# Small molecules identified in blood serum of uninfected C57BL/6J mice

Female C57BL/6J mice were inoculated intranasally with phosphate-buffered saline as mock-infected controls in an influenza A virus study. Three days later blood was collected by cardiac puncture for serum. Metabolites were extracted and analysed by reverse-phase LC-MS/MS in positive mode, with compounds named by matching fragment spectra to libraries.

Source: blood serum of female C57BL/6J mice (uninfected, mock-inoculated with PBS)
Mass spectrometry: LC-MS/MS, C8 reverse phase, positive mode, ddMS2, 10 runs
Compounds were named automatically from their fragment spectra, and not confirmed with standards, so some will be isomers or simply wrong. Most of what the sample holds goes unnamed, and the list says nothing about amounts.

| molecule | runs identified in |
| --- | --- |
| Arginine | 10/10 |
| Glycerophosphocholine | 10/10 |
| Glutamine | 9/10 |
| Methionine | 9/10 |
| N-Acetyltryptophan | 9/10 |
| Pantothenic acid | 9/10 |
| Glu-Tyr | 8/10 |
| 5'-Deoxy-5'-(methylsulfinyl)adenosine | 6/10 |
| Lumichrome | 6/10 |
| Phenylacetylglycine | 6/10 |
| Kynurenine | 4/10 |
| Tryptophan | 4/10 |
| Cholic acid | 3/10 |
| Indolelactic acid | 3/10 |
| N-Acetylphenylalanine | 2/10 |

Alongside amino acids such as arginine, glutamine and methionine, the list contains phenylacetylglycine, indolelactic acid and N-acetylated aromatic amino acids, which partly reflect gut microbial metabolism. Cholic acid, a primary bile acid, was also identified in some of the samples.